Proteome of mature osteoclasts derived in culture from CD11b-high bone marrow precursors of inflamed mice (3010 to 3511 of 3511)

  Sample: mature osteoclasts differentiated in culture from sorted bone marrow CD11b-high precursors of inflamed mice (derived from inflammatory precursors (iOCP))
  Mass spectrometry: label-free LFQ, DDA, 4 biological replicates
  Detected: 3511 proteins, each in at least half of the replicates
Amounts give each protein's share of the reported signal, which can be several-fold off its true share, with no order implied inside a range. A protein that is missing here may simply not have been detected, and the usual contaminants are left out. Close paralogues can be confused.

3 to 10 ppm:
  Abhd5, 1-acylglycerol-3-phosphate O-acyltransferase ABHD5
  Acaca, Acetyl-CoA carboxylase 1
  Actbl2, Beta-actin-like protein 2
  Adam9, Disintegrin and metalloproteinase domain-containing protein 9
  Aebp2, Zinc finger protein AEBP2
  Agpat1, 1-acyl-sn-glycerol-3-phosphate acyltransferase alpha
  Alad, Delta-aminolevulinic acid dehydratase
  Alg9, Alpha-1,2-mannosyltransferase ALG9
  Amdhd2, N-acetylglucosamine-6-phosphate deacetylase
  Anapc5, Anaphase-promoting complex subunit 5
  Ankrd13a, Ankyrin repeat domain-containing protein 13A
  Ap1s1, AP-1 complex subunit sigma-1A
  Apoe, Apolipoprotein E
  Arhgap25, Rho GTPase-activating protein 25
  Armc6, Armadillo repeat-containing protein 6
  Armc8, Armadillo repeat-containing protein 8
  Atad2, ATPase family AAA domain-containing protein 2
  Atp9b, Probable phospholipid-transporting ATPase IIB
  Atpaf2, ATP synthase mitochondrial F1 complex assembly factor 2
  B3gat3, Galactosylgalactosylxylosylprotein 3-beta-glucuronosyltransferase 3
  B3gnt8, UDP-GlcNAc:betaGal beta-1,3-N-acetylglucosaminyltransferase 8
  B4galt7, Beta-1,4-galactosyltransferase 7
  Babam2, BRISC and BRCA1-A complex member 2
  Bin2, Bridging integrator 2
  Bnip1, Vesicle transport protein SEC20
  Borcs5, BLOC-1-related complex subunit 5
  Brd7, Bromodomain-containing protein 7
  Brox, BRO1 domain-containing protein BROX
  Bsn, Protein bassoon
  Btaf1, B-TFIID TATA-box binding protein associated factor 1
  Capn1, Calpain-1 catalytic subunit
  Casp6, Caspase-6
  Cblb, E3 ubiquitin-protein ligase CBL-B
  Cc2d1b, Coiled-coil and C2 domain-containing protein 1B
  Ccny, Cyclin-Y
  Ccz1, Vacuolar fusion protein CCZ1 homolog
  Cdc73, Parafibromin
  Cdk2/Cdk3, Cyclin-dependent kinase 2
  Cdk5, Cyclin-dependent kinase 5
  Cdkn2aip, CDKN2A-interacting protein
  Cenpv, Centromere protein V
  Chkb, Choline/ethanolamine kinase
  Chmp1b1/Chmp1b2, Charged multivesicular body protein 1B1
  Chp1, Calcineurin B homologous protein 1
  Clasp2, CLIP-associating protein 2
  Cnot10, CCR4-NOT transcription complex subunit 10
  Cnot6l, CCR4-NOT transcription complex subunit 6-like
  Coasy, Bifunctional coenzyme A synthase
  Cog7, Conserved oligomeric Golgi complex subunit 7
  Cog8, Conserved oligomeric Golgi complex subunit 8
  Commd3, COMM domain-containing protein 3
  Commd6, COMM domain-containing protein 6
  Cops7b, COP9 signalosome complex subunit 7b
  Cpeb4, Cytoplasmic polyadenylation element-binding protein 4
  Cpsf4, Cleavage and polyadenylation specificity factor subunit 4
  Crnkl1, Crooked neck-like protein 1
  Crybg1, Crystallin beta-gamma domain containing 1
  Crybg3, Beta/gamma crystallin domain-containing protein 3
  Ctdsp1, Carboxy-terminal domain RNA polymerase II polypeptide A small phosphatase 1
  Cyp51a1, Lanosterol 14-alpha demethylase
  Dcaf7, DDB1- and CUL4-associated factor 7
  Dcakd, Dephospho-CoA kinase domain-containing protein
  Dcstamp, Dendritic cell-specific transmembrane protein
  Dctn5, Dynactin subunit 5
  Dcun1d1, DCN1-like protein 1
  Ddx20, Probable ATP-dependent RNA helicase DDX20
  Ddx24, ATP-dependent RNA helicase DDX24
  Ddx31, ATP-dependent DNA helicase DDX31
  Ddx47, Probable ATP-dependent RNA helicase DDX47
  Ddx50, ATP-dependent RNA helicase DDX50
  Ddx52, Probable ATP-dependent RNA helicase DDX52
  Dennd4c, DENN domain-containing protein 4C
  Dgkq, Diacylglycerol kinase theta
  Dicer1, Endoribonuclease Dicer
  Dido1, Death-inducer obliterator 1
  Dlgap4, Disks large-associated protein 4
  Dnajc1, DnaJ homolog subfamily C member 1
  Dohh, Deoxyhypusine hydroxylase
  Dpf2, Zinc finger protein ubi-d4
  Ehbp1l1, EH domain-binding protein 1-like protein 1
  Eipr1, EARP and GARP complex-interacting protein 1
  Eloa, Elongin-A
  Elp2, Elongator complex protein 2
  Eml5, Echinoderm microtubule-associated protein-like 5
  Endod1, Endonuclease domain-containing 1 protein
  Erbin, Erbin
  Exog, Nuclease EXOG, mitochondrial
  Exosc8, Exosome complex component RRP43
  Ext1, Exostosin-1
  Ext2, Exostosin-2
  Fam111a, Serine protease FAM111A
  Fars2, Phenylalanine--tRNA ligase, mitochondrial
  Flvcr1, Choline/ethanolamine transporter FLVCR1
  Fnbp1, Formin-binding protein 1
  Fuca1, Tissue alpha-L-fucosidase
  Fuca2, Plasma alpha-L-fucosidase
  Galnt6, Polypeptide N-acetylgalactosaminyltransferase 6
  Gatd1, Glutamine amidotransferase-like class 1 domain-containing protein 1
  Gatm, Glycine amidinotransferase, mitochondrial
  Gba2, Non-lysosomal glucosylceramidase
  Gbe1, 1,4-alpha-glucan-branching enzyme
  Gcat, 2-amino-3-ketobutyrate coenzyme A ligase, mitochondrial
  Gdap2, Ganglioside-induced differentiation-associated protein 2
  Gnpat, Dihydroxyacetone phosphate acyltransferase
  Golph3, Golgi phosphoprotein 3
  Gpr107, Protein GPR107
  Grhpr, Glyoxylate reductase/hydroxypyruvate reductase
  Gsk3a, Glycogen synthase kinase-3 alpha
  Gstz1, Maleylacetoacetate isomerase
  Gtf2e1, General transcription factor IIE subunit 1
  Gtf3c1, General transcription factor 3C polypeptide 1
  Gtf3c3, General transcription factor IIIC, polypeptide 3
  Gtf3c4, General transcription factor 3C polypeptide 4
  Guf1, Translation factor Guf1, mitochondrial
  Hck, Tyrosine-protein kinase HCK
  Hddc2, 5'-deoxynucleotidase HDDC2
  Hdgfl2, Hepatoma-derived growth factor-related protein 2
  Heatr5b, HEAT repeat-containing protein 5B
  Hemk2, Methyltransferase HEMK2
  Hmgcs1, Hydroxymethylglutaryl-CoA synthase, cytoplasmic
  Hpdl, 4-hydroxyphenylpyruvate dioxygenase-like protein
  Hscb, Iron-sulfur cluster co-chaperone protein HscB
  Hsdl2, Hydroxysteroid dehydrogenase-like protein 2
  Iah1, Isoamyl acetate-hydrolyzing esterase 1 homolog
  Ifi211, Interferon-activable protein 211
  Ifit1, Antiviral innate immune response effector IFIT1
  Igtp, Immunity-related GTPase family M protein 3
  Il1rn, Interleukin-1 receptor antagonist protein
  Ints14, Integrator complex subunit 14
  Ints6, Integrator complex subunit 6
  Ints9, Integrator complex subunit 9
  Irag2, Inositol 1,4,5-triphosphate receptor associated 2
  Irak4, Interleukin-1 receptor-associated kinase 4
  Itprid2, Protein ITPRID2
  Kcmf1, E3 ubiquitin-protein ligase KCMF1
  Klhdc4, Kelch domain-containing protein 4
  Kyat3, Kynurenine--oxoglutarate transaminase 3
  Lancl2, LanC-like protein 2
  Lipe, Hormone-sensitive lipase
  Lrrc40, Leucine-rich repeat-containing protein 40
  Lrrc57, Leucine-rich repeat-containing protein 57
  Lsm1, U6 snRNA-associated Sm-like protein LSm1
  Mbd3, Methyl-CpG-binding domain protein 3
  Mcmbp, Mini-chromosome maintenance complex-binding protein
  Med15, Mediator of RNA polymerase II transcription subunit 15
  Mepce, 7SK snRNA methylphosphate capping enzyme
  Mettl1, tRNA (guanine-N(7)-)-methyltransferase
  Mfn1, Mitofusin-1
  Mfsd1, Lysosomal dipeptide transporter MFSD1
  Mib1, E3 ubiquitin-protein ligase MIB1
  Micu1, Calcium uptake protein 1, mitochondrial
  Minpp1, Multiple inositol polyphosphate phosphatase 1
  Mkln1, Muskelin
  Mmp14, Matrix metalloproteinase-14
  Mms19, MMS19 nucleotide excision repair protein homolog
  Mocos, Molybdenum cofactor sulfurase
  Mprip, Myosin phosphatase Rho-interacting protein
  Mrps18c, Small ribosomal subunit protein bS18m
  Msto1, Protein misato homolog 1
  Naf1, H/ACA ribonucleoprotein complex non-core subunit NAF1
  Nav1, Neuron navigator 1
  Nek7, Serine/threonine-protein kinase Nek7
  Ngdn, Neuroguidin
  Nhlrc3, NHL repeat-containing protein 3
  Niban1, Protein Niban 1
  Nle1, Notchless protein homolog 1
  Nme3, Nucleoside diphosphate kinase 3
  Noc4l, Nucleolar complex protein 4 homolog
  Nop9, Nucleolar protein 9
  Nos1ap, Carboxyl-terminal PDZ ligand of neuronal nitric oxide synthase protein
  Nt5c3a, Cytosolic 5'-nucleotidase 3A
  Nt5dc2, 5'-nucleotidase domain containing 2
  Nubpl, Iron-sulfur cluster transfer protein NUBPL
  Nudt7, Peroxisomal coenzyme A diphosphatase NUDT7
  Nup88, Nuclear pore complex protein Nup88
  Nvl, Nuclear valosin-containing protein-like
  Oas3, 2'-5'-oligoadenylate synthase 3
  Osbpl11, Oxysterol-binding protein-related protein 11
  Osbpl3, Oxysterol-binding protein-related protein 3
  Otud6b, Deubiquitinase OTUD6B
  Oxnad1, Oxidoreductase NAD-binding domain-containing protein 1
  Pak1, Serine/threonine-protein kinase PAK 1
  Papola, Poly(A) polymerase alpha
  Pc, Pyruvate carboxylase, mitochondrial
  Pcnt, Pericentrin
  Pea15, Astrocytic phosphoprotein PEA-15
  Pex6, Peroxisomal ATPase PEX6
  Pfdn4, Prefoldin subunit 4
  Pgpep1, Pyroglutamyl-peptidase 1
  Phospho1, Phosphoethanolamine/phosphocholine phosphatase
  Pik3r4, Phosphoinositide 3-kinase regulatory subunit 4
  Pisd, Phosphatidylserine decarboxylase proenzyme, mitochondrial
  Pitpnm1, Membrane-associated phosphatidylinositol transfer protein 1
  Pla2g4a, Cytosolic phospholipase A2
  Polr1g, DNA-directed RNA polymerase I subunit RPA34
  Polr2h, DNA-directed RNA polymerases I, II, and III subunit RPABC3
  Polr3a, DNA-directed RNA polymerase
  Polr3e, DNA-directed RNA polymerase III subunit RPC5
  Ppfibp1, Liprin-beta-1
  Ppox, Protoporphyrinogen oxidase
  Ppp2r5c, Serine/threonine-protein phosphatase 2A 56 kDa regulatory subunit gamma isoform
  Ppp2r5e, Serine/threonine-protein phosphatase 2A 56 kDa regulatory subunit epsilon isoform
  Praf2, PRA1 family protein 2
  Prkdc, DNA-dependent protein kinase catalytic subunit
  Prmt7, Protein arginine N-methyltransferase 7
  Prodh, Proline dehydrogenase 1, mitochondrial
  Prune1, Exopolyphosphatase PRUNE1
  Psd4, PH and SEC7 domain-containing protein 4
  Psip1, PC4 and SFRS1-interacting protein
  Ptpn11, Tyrosine-protein phosphatase non-receptor type 11
  Pum1, Pumilio homolog 1
  Pus1, Pseudouridylate synthase 1 homolog
  Pus7, Pseudouridylate synthase 7 homolog
  Rad23a, UV excision repair protein RAD23 homolog A
  Ralgapb, Ral GTPase-activating protein subunit beta
  Ranbp9, Ran-binding protein 9
  Rap1gds1, Rap1 GTPase-GDP dissociation stimulator 1
  Rasa3, Ras GTPase-activating protein 3
  Rbm19, Probable RNA-binding protein 19
  Rbm34, RNA-binding protein 34
  Rbm45, RNA-binding protein 45
  Retreg3, Reticulophagy regulator 3
  Rex1bd, Required for excision 1-B domain-containing protein
  Rfc2, Replication factor C subunit 2
  Rfc4, Replication factor C subunit 4
  Rilpl1, RILP-like protein 1
  Rimoc1, RAB7A-interacting MON1-CCZ1 complex subunit 1
  Riok2, Serine/threonine-protein kinase RIO2
  Rmdn3, Regulator of microtubule dynamics protein 3
  Rmnd5a, E3 ubiquitin-protein ligase RMND5A
  Rnf149, E3 ubiquitin-protein ligase RNF149
  Rnf20, E3 ubiquitin-protein ligase BRE1A
  Rpap3, RNA polymerase II-associated protein 3
  Rpf1, Ribosome production factor 1
  Rpl37, Large ribosomal subunit protein eL37
  Rps19bp1, Active regulator of SIRT1
  Rrp36, Ribosomal RNA processing protein 36 homolog
  Rrp8, Ribosomal RNA-processing protein 8
  Rsf1, Remodeling and spacing factor 1
  RtcA, RNA 3'-terminal phosphate cyclase
  Scamp4, Secretory carrier-associated membrane protein 4
  Scarf1, Scavenger receptor class F member 1
  Scyl3, Protein-associating with the carboxyl-terminal domain of ezrin
  Sec24a, Protein transport protein Sec24A
  Selenbp2/Selenbp1, Selenium-binding protein 2
  Senp3, Sentrin-specific protease 3
  Serpinh1, Serpin H1
  Setd1a, Histone-lysine N-methyltransferase SETD1A
  Sfxn2, Sideroflexin-2
  Shc1, SHC-transforming protein 1
  Sirpa, Tyrosine-protein phosphatase non-receptor type substrate 1
  Sirt2, NAD-dependent protein deacetylase sirtuin-2
  Sirt5, NAD-dependent protein deacylase sirtuin-5, mitochondrial
  Skic3, Superkiller complex protein 3
  Slc25a51, Mitochondrial nicotinamide adenine dinucleotide transporter SLC25A51
  Slc4a1ap, Solute carrier family 4 (anion exchanger), member 1, adaptor protein
  Slc9a1, Sodium/hydrogen exchanger 1
  Smad2/Smad3/Smad9, Mothers against decapentaplegic homolog 2
  Smg9, Nonsense-mediated mRNA decay factor SMG9
  Snapin, SNARE-associated protein Snapin
  Snx17, Sorting nexin-17
  Snx18, Sorting nexin-18
  Spag7, Sperm-associated antigen 7
  Srp9, Signal recognition particle 9 kDa protein
  St3gal1, CMP-N-acetylneuraminate-beta-galactosamide-alpha-2,3-sialyltransferase 1
  Stau1, Double-stranded RNA-binding protein Staufen homolog 1
  Strn3, Striatin-3
  Suz12, Polycomb protein Suz12
  Tacc1, Transforming acidic coiled-coil-containing protein 1
  Tarbp1, tRNA (guanosine(18)-2'-O)-methyltransferase TARBP1
  Tbc1d4, TBC1 domain family member 4
  Tbcb, Tubulin-folding cofactor B
  Tbcd, Tubulin-specific chaperone D
  Tbl1x, F-box-like/WD repeat-containing protein TBL1X
  Tbl1xr1, F-box-like/WD repeat-containing protein TBL1XR1
  Tep1, Telomerase protein component 1
  Tfb1m, Dimethyladenosine transferase 1, mitochondrial
  Timm10b, Mitochondrial import inner membrane translocase subunit Tim10 B
  Timm29, Mitochondrial import inner membrane translocase subunit Tim29
  Tmem143, Transmembrane protein 143
  Tmem209, Transmembrane protein 209
  Tmppe, Transmembrane protein with metallophosphoesterase domain
  Tmtc3, Protein O-mannosyl-transferase TMTC3
  Tnfaip2, Tumor necrosis factor alpha-induced protein 2
  Tor2a, Torsin-2A
  Tp53bp1, TP53-binding protein 1
  Tprkb, EKC/KEOPS complex subunit Tprkb
  Trabd, TraB domain-containing protein
  Trappc13, Trafficking protein particle complex subunit 13
  Trappc4, Trafficking protein particle complex subunit 4
  Trappc5, Trafficking protein particle complex subunit 5
  Trim56, E3 ubiquitin-protein ligase TRIM56
  Trmu, Mitochondrial tRNA-specific 2-thiouridylase 1
  Tubb3, Tubulin beta-3 chain
  Tut7, Terminal uridylyltransferase 7
  Txnrd2, Thioredoxin reductase 2, mitochondrial
  Uba6, Ubiquitin-like modifier-activating enzyme 6
  Ube2o, (E3-independent) E2 ubiquitin-conjugating enzyme UBE2O
  Ube4a, Ubiquitin conjugation factor E4 A
  Ubl4a, Ubiquitin-like protein 4A
  Uckl1, Uridine-cytidine kinase-like 1
  Unc93b1, Protein unc-93 homolog B1
  Uqcc4, Ubiquinol-cytochrome c reductase complex assembly factor 4
  Urb1, Nucleolar pre-ribosomal-associated protein 1
  Vcpip1, Deubiquitinating protein VCPIP1
  Vma12, Vacuolar ATPase assembly protein VMA12
  Vps13a, Intermembrane lipid transfer protein VPS13A
  Vps33a, Vacuolar protein sorting-associated protein 33A
  Vps33b, Vacuolar protein sorting-associated protein 33B
  Vps41, Vacuolar protein sorting-associated protein 41 homolog
  Vps51, Vacuolar protein sorting-associated protein 51 homolog
  Vps52, Vacuolar protein sorting-associated protein 52 homolog
  Vrk3, Serine/threonine-protein kinase VRK3
  Wapl, Wings apart-like protein homolog
  Wdfy2, WD repeat and FYVE domain-containing protein 2
  Xpo5, Exportin-5
  Xpot, Exportin-T
  Yipf4, Protein YIPF4
  Ylpm1, YLP motif-containing protein 1
  Ythdf1, YTH domain-containing family protein 1
  Zc3h14, Zinc finger CCCH domain-containing protein 14
  Zdhhc20, Palmitoyltransferase ZDHHC20
  Zdhhc21, Palmitoyltransferase ZDHHC21
  Zdhhc5, Palmitoyltransferase ZDHHC5
  Znf22, Zinc finger protein 22
  Znf330, Zinc finger protein 330
  Znf830, Zinc finger protein 830

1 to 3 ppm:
  Abcb10, ATP-binding cassette sub-family B member 10, mitochondrial
  Abhd13, Protein ABHD13
  Abl2, Tyrosine-protein kinase ABL2
  Akr1c12, Aldo-keto reductase a
  Alg8, Dolichyl pyrophosphate Glc1Man9GlcNAc2 alpha-1,3-glucosyltransferase
  Ankhd1, Ankyrin repeat and KH domain containing 1
  Apobec3, DNA dC->dU-editing enzyme APOBEC-3
  Arap3, Arf-GAP with Rho-GAP domain, ANK repeat and PH domain-containing protein 3
  Arhgap31, Rho GTPase-activating protein 31
  Arhgap4, Rho GTPase activating protein 4
  Arl2, ADP-ribosylation factor-like protein 2
  As3mt, Arsenite methyltransferase
  Atf7ip, Activating transcription factor 7-interacting protein 1
  Atg16l1, Autophagy-related protein 16-1
  Atl2, Atlastin-2
  Baz1a, Bromodomain adjacent to zinc finger domain protein 1A
  Bsg, Basigin
  Camk2a, Calcium/calmodulin-dependent protein kinase type II subunit alpha
  Camlg, Guided entry of tail-anchored proteins factor CAMLG
  Cant1, Soluble calcium-activated nucleotidase 1
  Capn5, Calpain-5
  Carm1, Histone-arginine methyltransferase CARM1
  Casp7, Caspase-7
  Ccdc93, Coiled-coil domain-containing protein 93
  Cd2ap, CD2-associated protein
  Chchd6, MICOS complex subunit Mic25
  Cnot2, CCR4-NOT transcription complex subunit 2
  Cog4, Conserved oligomeric Golgi complex subunit 4
  Ctps2, CTP synthase 2
  Cxxc1, CXXC-type zinc finger protein 1
  Deptor, DEP domain-containing mTOR-interacting protein
  Dgke, Diacylglycerol kinase epsilon
  Dhx8, ATP-dependent RNA helicase DHX8
  Dnajc16, DnaJ homolog subfamily C member 16
  Dop1b, Protein DOP1B
  Dync1li2, Cytoplasmic dynein 1 light intermediate chain 2
  Emc10, ER membrane protein complex subunit 10
  Eral1, GTPase Era, mitochondrial
  Esrra, Steroid hormone receptor ERR1
  Exoc4, Exocyst complex component 4
  Exosc5, Exosome complex component RRP46
  Fastkd5, FAST kinase domain-containing protein 5, mitochondrial
  Fgd6, FYVE, RhoGEF and PH domain-containing protein 6
  Fkbp11, Peptidyl-prolyl cis-trans isomerase FKBP11
  Fndc3b, Fibronectin type III domain-containing protein 3B
  Fto, Alpha-ketoglutarate-dependent dioxygenase FTO
  G6pc3, Glucose-6-phosphatase 3
  Gabpa, GA-binding protein alpha chain
  Ggcx, Vitamin K-dependent gamma-carboxylase
  Gm7694, Predicted gene 7694
  Gpatch1, G patch domain-containing protein 1
  Hectd4, HECT domain E3 ubiquitin protein ligase 4
  Hsd3b7, 3 beta-hydroxysteroid dehydrogenase type 7
  Hycc1, Hyccin
  Ifi35, Interferon-induced 35 kDa protein homolog
  Inpp5k, Inositol polyphosphate 5-phosphatase K
  Ints1, Integrator complex subunit 1
  Ints2, Integrator complex subunit 2
  Ints5, Integrator complex subunit 5
  Ints8, Integrator complex subunit 8
  Isg20l2, Interferon-stimulated 20 kDa exonuclease-like 2
  Iws1, Protein IWS1 homolog
  Kat7, Histone acetyltransferase KAT7
  Kif13a, Kinesin-like protein KIF13A
  Kif2a, Kinesin-like protein KIF2A
  Lrrc58, Leucine-rich repeat-containing protein 58
  Maged2, Melanoma-associated antigen D1
  Map4k3/Map4k2, Mitogen-activated protein kinase kinase kinase kinase 3
  Mboat7, Membrane-bound acylglycerophosphatidylinositol O-acyltransferase MBOAT7
  Meak7, MTOR-associated protein MEAK7
  Med24, Mediator of RNA polymerase II transcription subunit 24
  Mettl13, eEF1A lysine and N-terminal methyltransferase
  Mettl15, 12S rRNA N(4)-cytidine methyltransferase METTL15
  Mettl16, RNA N(6)-adenosine-methyltransferase METTL16
  Mid1ip1, Mid1-interacting protein 1
  Mlf2, Myeloid leukemia factor 2
  Mlycd, Malonyl-CoA decarboxylase, mitochondrial
  Mospd3, Motile sperm domain-containing protein 3
  Msh6, DNA mismatch repair protein Msh6
  Ndst1, Bifunctional heparan sulfate N-deacetylase/N-sulfotransferase 1
  Nop53, Ribosome biogenesis protein NOP53
  Ntpcr, Cancer-related nucleoside-triphosphatase homolog
  Nudt19, Acyl-coenzyme A diphosphatase NUDT19
  Nudt9, ADP-ribose pyrophosphatase, mitochondrial
  Nyap2, Neuronal tyrosine-phosphorylated phosphoinositide-3-kinase adapter 2
  Ociad2, OCIA domain-containing protein 2
  P3h1, Prolyl 3-hydroxylase 1
  Panx1, Pannexin-1
  Pbxip1, Pre-B-cell leukemia transcription factor-interacting protein 1
  Pcid2, PCI domain-containing protein 2
  Pgap1, GPI inositol-deacylase
  Phf11, PHD finger protein 11
  Pign, GPI ethanolamine phosphate transferase 1
  Pik3c3, Phosphatidylinositol 3-kinase catalytic subunit type 3
  Pld4, 5'-3' exonuclease PLD4
  Pnpla2, Patatin-like phospholipase domain-containing protein 2
  Poglut2, Protein O-glucosyltransferase 2
  Polr1b, DNA-directed RNA polymerase I subunit RPA2
  Polr2j, DNA-directed RNA polymerase II subunit RPB11
  Polrmt, DNA-directed RNA polymerase, mitochondrial
  Ppip5k2, Inositol hexakisphosphate and diphosphoinositol-pentakisphosphate kinase 2
  Prkch, Protein kinase C eta type
  Psme4, Proteasome activator complex subunit 4
  Ptpra, Receptor-type tyrosine-protein phosphatase alpha
  Q9D7E4, UPF0449 protein C19orf25 homolog
  Rapgef6, Rap guanine nucleotide exchange factor (GEF) 6
  Rbm6, RNA binding motif protein 6
  Rbmx, RNA-binding motif protein, X chromosome
  Retreg1, Reticulophagy regulator 1
  Riox1, Ribosomal oxygenase 1
  Rpp40, Ribonuclease P protein subunit p40
  Rprd2, Regulation of nuclear pre-mRNA domain-containing protein 2
  Rrp1b, Ribosomal RNA processing protein 1 homolog B
  Sccpdh, Saccharopine dehydrogenase-like oxidoreductase
  Scrib, Protein scribble homolog
  Sdf4, 45 kDa calcium-binding protein
  Slc25a17, Peroxisomal membrane protein PMP34
  Slc25a46, Mitochondrial outer membrane protein SLC25A46
  Slc39a11, Zinc transporter ZIP11
  Slmap, Sarcolemmal membrane-associated protein
  Smim20, Small integral membrane protein 20
  Spout1, 28S rRNA (uridine-N(3))-methyltransferase
  Srbd1, S1 RNA-binding domain-containing protein 1
  Srek1, Splicing regulatory glutamine/lysine-rich protein 1
  Srpk2, SRSF protein kinase 2
  Tbc1d17, TBC1 domain family member 17
  Tcf25, Ribosome quality control complex subunit TCF25
  Tha1, L-threonine aldolase
  Tmem126b, Complex I assembly factor TMEM126B, mitochondrial
  Tmem135, Transmembrane protein 135
  Tnpo2, Transportin-2
  Tom1l2, TOM1-like protein 2
  Trappc6b, Trafficking protein particle complex subunit 6B
  Triap1, TP53-regulated inhibitor of apoptosis 1
  Trio, Triple functional domain protein
  Trmt6, tRNA (adenine(58)-N(1))-methyltransferase non-catalytic subunit TRM6
  Txndc15, Thioredoxin domain-containing protein 15
  Ube3c, Ubiquitin-protein ligase E3C
  Ublcp1, Ubiquitin-like domain-containing CTD phosphatase 1
  Uhrf1, E3 ubiquitin-protein ligase UHRF1
  Uros, Uroporphyrinogen-III synthase
  Usp16, Ubiquitin carboxyl-terminal hydrolase 16
  Usp38, Ubiquitin carboxyl-terminal hydrolase 38
  Utp25, U3 small nucleolar RNA-associated protein 25 homolog
  Vps35l, VPS35 endosomal protein-sorting factor-like
  Wbp2, WW domain-binding protein 2
  Wdfy4, WD repeat- and FYVE domain-containing protein 4
  Wdr11, WD repeat-containing protein 11
  Xpo7, Exportin-7
  Znf263, Zinc finger protein 263

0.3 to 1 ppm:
  Abcc4, ATP-binding cassette sub-family C member 4
  Hmbs, Porphobilinogen deaminase
  Kif16b, Kinesin-like protein KIF16B
  Kti12, Protein KTI12 homolog
  Lyst, Lysosomal-trafficking regulator
  Med12, Mediator of RNA polymerase II transcription subunit 12
  Med14, Mediator of RNA polymerase II transcription subunit 14
  Mpp7, MAGUK p55 subfamily member 7
  Ndufaf5, Arginine-hydroxylase NDUFAF5, mitochondrial
  Nelfb, Negative elongation factor B
  Nsd2, Histone-lysine N-methyltransferase NSD2
  Pars2, Probable proline--tRNA ligase, mitochondrial
  Pik3r2, Phosphatidylinositol 3-kinase regulatory subunit beta
  Pld1, Phospholipase D1
  Ppm1a, Protein phosphatase 1A
  R3hcc1l, Coiled-coil domain-containing protein R3HCC1L
  Rin3, Ras and Rab interactor 3
  Rwdd1, RWD domain-containing protein 1
  Slc26a2, Sulfate transporter
  Smcr8, Guanine nucleotide exchange protein SMCR8
  Sts, Steryl-sulfatase
  Tbc1d24, TBC1 domain family member 24
  Thada, tRNA (32-2'-O)-methyltransferase regulator THADA

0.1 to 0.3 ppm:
  Cdk12, Cyclin-dependent kinase 12
  Wdr13, WD repeat-containing protein 13